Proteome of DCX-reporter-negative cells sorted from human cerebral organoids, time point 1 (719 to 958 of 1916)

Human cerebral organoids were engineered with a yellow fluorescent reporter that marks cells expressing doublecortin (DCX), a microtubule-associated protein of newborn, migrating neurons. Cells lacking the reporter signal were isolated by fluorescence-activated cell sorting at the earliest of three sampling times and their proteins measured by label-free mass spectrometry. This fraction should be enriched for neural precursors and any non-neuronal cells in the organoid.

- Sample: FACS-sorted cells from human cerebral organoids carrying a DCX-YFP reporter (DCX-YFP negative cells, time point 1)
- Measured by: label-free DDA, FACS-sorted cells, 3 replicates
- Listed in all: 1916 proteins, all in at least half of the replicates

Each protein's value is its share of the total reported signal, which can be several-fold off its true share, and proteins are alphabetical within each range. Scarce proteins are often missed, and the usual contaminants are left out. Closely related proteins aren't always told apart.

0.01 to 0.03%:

| gene | name |
| --- | --- |
| AARS1 | Alanine--tRNA ligase, cytoplasmic |
| AASDHPPT | L-aminoadipate-semialdehyde dehydrogenase-phosphopantetheinyl transferase |
| ACAA2 | 3-ketoacyl-CoA thiolase, mitochondrial |
| ACOT7 | Cytosolic acyl coenzyme A thioester hydrolase |
| ADAR | Double-stranded RNA-specific adenosine deaminase |
| ADD1 | Alpha-adducin |
| AK1 | Adenylate kinase isoenzyme 1 |
| AK2 | Adenylate kinase 2, mitochondrial |
| ANP32E | Acidic leucine-rich nuclear phosphoprotein 32 family member E |
| APMAP | Adipocyte plasma membrane-associated protein |
| ARCN1 | Coatomer subunit delta |
| ARPC2 | Actin-related protein 2/3 complex subunit 2 |
| ATP2A2 | Sarcoplasmic/endoplasmic reticulum calcium ATPase 2 |
| ATP5PF | ATP synthase peripheral stalk subunit F6, mitochondrial |
| BACC1 | BPTF-associated chromatin complex component 1 |
| BDH2 | Dehydrogenase/reductase SDR family member 6 |
| CA2 | Carbonic anhydrase 2 |
| CAD | Multifunctional protein CAD |
| CALD1 | Caldesmon 1 |
| CAP1 | Adenylyl cyclase-associated protein 1 |
| CARM1 | Histone-arginine methyltransferase CARM1 |
| CAT | Catalase |
| CHCHD2/CHCHD2P9 | Coiled-coil-helix-coiled-coil-helix domain-containing protein 2 |
| CLIC4 | Chloride intracellular channel protein 4 |
| COL1A1 | Collagen alpha-1(I) chain |
| COPS4 | COP9 signalosome complex subunit 4 |
| COX4I1 | Cytochrome c oxidase subunit 4 isoform 1, mitochondrial |
| CPSF7 | Cleavage and polyadenylation specificity factor subunit 7 |
| CRIP2 | Cysteine-rich protein 2 |
| CTBP2 | C-terminal-binding protein 2 |
| CTNNA1 | Catenin alpha-1 |
| CTPS1 | CTP synthase 1 |
| CUTA | Protein CutA |
| DDX19A/DDX19B | ATP-dependent RNA helicase DDX19A |
| DDX46 | Probable ATP-dependent RNA helicase DDX46 |
| DNM1L | Dynamin-1-like protein |
| DYNLRB1/DYNLRB2 | Dynein light chain roadblock-type 1 |
| EIF1AX/EIF1AY | Eukaryotic translation initiation factor 1A, X-chromosomal |
| EIF2S1 | Eukaryotic translation initiation factor 2 subunit 1 |
| EIF3F | Eukaryotic translation initiation factor 3 subunit F |
| EIF3I | Eukaryotic translation initiation factor 3 subunit I |
| EIF4A2 | Eukaryotic initiation factor 4A-II |
| EIF4G2 | Eukaryotic translation initiation factor 4 gamma 2 |
| EIF6 | Eukaryotic translation initiation factor 6 |
| ELOB | Elongin-B |
| ERLIN2 | Erlin-2 |
| ETF1 | Eukaryotic peptide chain release factor subunit 1 |
| F8W031 | DUF3456 domain-containing protein |
| FARSB | Phenylalanine--tRNA ligase beta subunit |
| G6PD | Glucose-6-phosphate 1-dehydrogenase |
| GALM | Galactose mutarotase |
| GLG1 | Golgi apparatus protein 1 |
| GLOD4 | Glyoxalase domain-containing protein 4 |
| GNS | N-acetylglucosamine-6-sulfatase |
| GOT1 | Aspartate aminotransferase, cytoplasmic |
| GPX4 | Phospholipid hydroperoxide glutathione peroxidase GPX4 |
| GSTM3 | Glutathione S-transferase Mu 3 |
| HCFC1 | Host cell factor 1 |
| HDLBP | Vigilin |
| HK1 | Hexokinase-1 |
| IQGAP1 | Ras GTPase-activating-like protein IQGAP1 |
| JPT2 | Jupiter microtubule associated homolog 2 |
| KLC1 | Kinesin light chain 1 |
| KPNA2 | Importin subunit alpha-1 |
| LAMP1 | Lysosome-associated membrane glycoprotein 1 |
| LARS1 | Leucine--tRNA ligase, cytoplasmic |
| LRRC47 | Leucine-rich repeat-containing protein 47 |
| LSS | Lanosterol synthase |
| LTA4H | Leukotriene A-4 hydrolase |
| MAP1LC3B/MAP1LC3B2 | Microtubule-associated protein 1 light chain 3 beta |
| MAPK1 | Mitogen-activated protein kinase 1 |
| MARCKSL1 | MARCKS-related protein |
| MARS1 | Methionine--tRNA ligase, cytoplasmic |
| MPST | 3-mercaptopyruvate sulfurtransferase |
| MRTO4 | mRNA turnover protein 4 homolog |
| MTA1 | Metastasis-associated protein MTA1 |
| MTA2 | Metastasis-associated protein MTA2 |
| MYG1 | MYG1 exonuclease |
| NAPA | Alpha-soluble NSF attachment protein |
| NEB | Nebulin |
| NOP58 | Nucleolar protein 58 |
| NOVA2 | RNA-binding protein Nova-2 |
| NSDHL | Sterol-4-alpha-carboxylate 3-dehydrogenase, decarboxylating |
| NUCB1 | Nucleobindin-1 |
| NUP93 | Nuclear pore complex protein Nup93 |
| PCMT1 | Protein-L-isoaspartate(D-aspartate) O-methyltransferase |
| PDCD5 | Programmed cell death protein 5 |
| PDHB | Pyruvate dehydrogenase E1 component subunit beta, mitochondrial |
| PFDN6 | Prefoldin subunit 6 |
| PFKP | ATP-dependent 6-phosphofructokinase, platelet type |
| PLOD1 | Procollagen-lysine,2-oxoglutarate 5-dioxygenase 1 |
| PMPCB | Mitochondrial-processing peptidase subunit beta |
| PNP | Purine nucleoside phosphorylase |
| POLR2B | DNA-directed RNA polymerase II subunit RPB2 |
| POR | NADPH--cytochrome P450 reductase |
| PPP1CA | Serine/threonine-protein phosphatase PP1-alpha catalytic subunit |
| PREP | Prolyl endopeptidase |
| PSMB2 | Proteasome subunit beta type-2 |
| PSMB4 | Proteasome subunit beta type-4 |
| PSMC1 | 26S proteasome regulatory subunit 4 |
| PSME2 | Proteasome activator complex subunit 2 |
| PTGR1 | Prostaglandin reductase 1 |
| PYCR1 | Pyrroline-5-carboxylate reductase 1, mitochondrial |
| PYGB | Glycogen phosphorylase, brain form |
| QKI | KH domain-containing RNA-binding protein QKI |
| RAB10 | Ras-related protein Rab-10 |
| RAB18 | Ras-related protein Rab-18 |
| RBBP7 | Histone-binding protein RBBP7 |
| RBM3 | RNA-binding protein 3 |
| RPA2 | Replication protein A 32 kDa subunit |
| RPL18 | Large ribosomal subunit protein eL18 |
| RPL19 | Large ribosomal subunit protein eL19 |
| RPL29 | Large ribosomal subunit protein eL29 |
| RPL35 | Large ribosomal subunit protein uL29 |
| RPL35A | Large ribosomal subunit protein eL33 |
| RPL36 | Large ribosomal subunit protein eL36 |
| RTN4 | Reticulon-4 |
| S100A11 | Protein S100-A11 |
| SART3 | Spliceosome associated factor 3, U4/U6 recycling protein |
| SCP2 | Sterol carrier protein 2 |
| SDHA | Succinate dehydrogenase [ubiquinone] flavoprotein subunit, mitochondrial |
| SEC22B | Vesicle-trafficking protein SEC22b |
| SH3BGRL3 | SH3 domain-binding glutamic acid-rich-like protein 3 |
| SNRNP40 | U5 small nuclear ribonucleoprotein 40 kDa protein |
| SNRPB2 | U2 small nuclear ribonucleoprotein B'' |
| SON | Protein SON |
| SRSF5 | Serine/arginine-rich splicing factor 5 |
| SSR4 | Translocon-associated protein subunit delta |
| STMN2 | Stathmin-2 |
| SYNE1 | Nesprin-1 |
| TFRC | Transferrin receptor protein 1 |
| THUMPD1 | THUMP domain-containing protein 1 |
| TMED7 | Transmembrane emp24 domain-containing protein 7 |
| TMED9 | Transmembrane emp24 domain-containing protein 9 |
| TMX1 | Thioredoxin-related transmembrane protein 1 |
| TPD52L2 | Tumor protein D54 |
| TPPP3 | Tubulin polymerization-promoting protein family member 3 |
| TUBB2A | Tubulin beta-2A chain |
| TXNL1 | Thioredoxin-like protein 1 |
| TXNRD1 | Thioredoxin reductase 1, cytoplasmic |
| UBE2V2 | Ubiquitin-conjugating enzyme E2 variant 2 |
| UBQLN4 | Ubiquilin-4 |
| UFM1 | Ubiquitin-fold modifier 1 |
| UQCRH | Cytochrome b-c1 complex subunit 6, mitochondrial |

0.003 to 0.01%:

| gene | protein name |
| --- | --- |
| ACSL3/ACSL4 | Fatty acid CoA ligase Acsl3 |
| ALDH1B1 | Aldehyde dehydrogenase X, mitochondrial |
| ALDH9A1 | 4-trimethylaminobutyraldehyde dehydrogenase |
| AP2B1 | AP-2 complex subunit beta |
| ATP5ME | ATP synthase F(0) complex subunit e, mitochondrial |
| ATP5MG | ATP synthase F(0) complex subunit g, mitochondrial |
| ATP5PB | ATP synthase peripheral stalk subunit b, mitochondrial |
| BLMH | Bleomycin hydrolase |
| COL3A1 | Collagen alpha-1(III) chain |
| COX7A2 | Cytochrome c oxidase subunit 7A2, mitochondrial |
| CRK | Adapter molecule crk |
| CRYZ | Quinone oxidoreductase |
| CSDE1 | Cold shock domain-containing protein E1 |
| CUL3 | Cullin-3 |
| CYB5R3 | NADH-cytochrome b5 reductase 3 |
| CYFIP2 | Cytoplasmic FMR1-interacting protein 2 |
| DCAF7 | DDB1- and CUL4-associated factor 7 |
| DDX21 | Nucleolar RNA helicase 2 |
| DDX23 | Probable ATP-dependent RNA helicase DDX23 |
| DDX39A | ATP-dependent RNA helicase DDX39A |
| DNM2 | Dynamin-2 |
| DYNC1I2 | Cytoplasmic dynein 1 intermediate chain 2 |
| ECI1 | Enoyl-CoA delta isomerase 1, mitochondrial |
| EIF3H | Eukaryotic translation initiation factor 3 subunit H |
| EIF3M | Eukaryotic translation initiation factor 3 subunit M |
| ELOC | Elongin-C |
| EML4 | Echinoderm microtubule-associated protein-like 4 |
| ENAH | Protein enabled homolog |
| ERP44 | Endoplasmic reticulum resident protein 44 |
| ESYT1 | Extended synaptotagmin-1 |
| ETFA | Electron transfer flavoprotein subunit alpha, mitochondrial |
| ETFB | Electron transfer flavoprotein subunit beta |
| FXR1 | RNA-binding protein FXR1 |
| G3BP2 | Ras GTPase-activating protein-binding protein 2 |
| GNAS | Guanine nucleotide-binding protein G(s) subunit alpha isoforms short |
| HAT1 | Histone acetyltransferase type B catalytic subunit |
| HIBCH | 3-hydroxyisobutyryl-CoA hydrolase, mitochondrial |
| HINT2 | Adenosine 5'-monophosphoramidase HINT2 |
| HNRNPLL | Heterogeneous nuclear ribonucleoprotein L-like |
| HPF1 | Histone PARylation factor 1 |
| ITPA | Inosine triphosphate pyrophosphatase |
| KARS1 | Lysine--tRNA ligase |
| LASP1 | LIM and SH3 domain protein 1 |
| LBR | Delta(14)-sterol reductase LBR |
| MCRIP1 | Mapk-regulated corepressor-interacting protein 1 |
| MLEC | Malectin |
| MOGS | Mannosyl-oligosaccharide glucosidase |
| MYL12A/MYL12B | Myosin regulatory light chain 12A |
| NOC3L | Nucleolar complex protein 3 homolog |
| NOMO1/NOMO3/NOMO2 | BOS complex subunit NOMO1 |
| NSF | Vesicle-fusing ATPase |
| NUP155 | Nuclear pore complex protein Nup155 |
| PAK2 | Serine/threonine-protein kinase PAK 2 |
| PCNP | PEST proteolytic signal-containing nuclear protein |
| PDCD6 | Programmed cell death protein 6 |
| PFDN2 | Prefoldin subunit 2 |
| PMVK | Phosphomevalonate kinase |
| POLDIP3 | Polymerase delta-interacting protein 3 |
| PPAT | Amidophosphoribosyltransferase |
| PPP5C | Serine/threonine-protein phosphatase 5 |
| PRP4K | Serine/threonine-protein kinase PRP4 homolog |
| PRPF40A | Pre-mRNA-processing factor 40 homolog A |
| PSMD10 | 26S proteasome non-ATPase regulatory subunit 10 |
| PSMD6 | 26S proteasome non-ATPase regulatory subunit 6 |
| RAB14 | Ras-related protein Rab-14 |
| RANBP2 | E3 SUMO-protein ligase RanBP2 |
| RANGAP1 | Ran GTPase-activating protein 1 |
| RFC4 | Replication factor C subunit 4 |
| RPS29 | Small ribosomal subunit protein uS14 |
| RTN3 | Reticulon-3 |
| SAR1A | Small COPII coat GTPase SAR1A |
| SEC23A | Protein transport protein Sec23A |
| SEC31A | Protein transport protein Sec31A |
| SF3A2 | Splicing factor 3A subunit 2 |
| SF3B5 | Splicing factor 3B subunit 5 |
| SKIC8 | Superkiller complex protein 8 |
| SLC25A13 | Electrogenic aspartate/glutamate antiporter SLC25A13, mitochondrial |
| SLC25A5 | ADP/ATP translocase 2 |
| SMARCC2 | SWI/SNF complex subunit SMARCC2 |
| SNW1 | SNW domain-containing protein 1 |
| SRP68 | Signal recognition particle subunit SRP68 |
| SRP72 | Signal recognition particle subunit SRP72 |
| SUGT1 | Protein SGT1 homolog |
| TARS1 | Threonine--tRNA ligase 1, cytoplasmic |
| TIAL1 | Nucleolysin TIAR |
| TP53BP1 | TP53-binding protein 1 |
| TUBB6 | Tubulin beta-6 chain |
| UBAP2L | Ubiquitin-associated protein 2-like |
| UBE2M | NEDD8-conjugating enzyme Ubc12 |
| UBXN7 | UBX domain-containing protein 7 |
| UGP2 | UTP--glucose-1-phosphate uridylyltransferase |
| UNC119B | Protein unc-119 homolog B |
| UPF1 | Regulator of nonsense transcripts 1 |
| VAPA | Vesicle-associated membrane protein-associated protein A |
| VTA1 | Vacuolar protein sorting-associated protein VTA1 homolog |
| WARS1 | Tryptophan--tRNA ligase, cytoplasmic |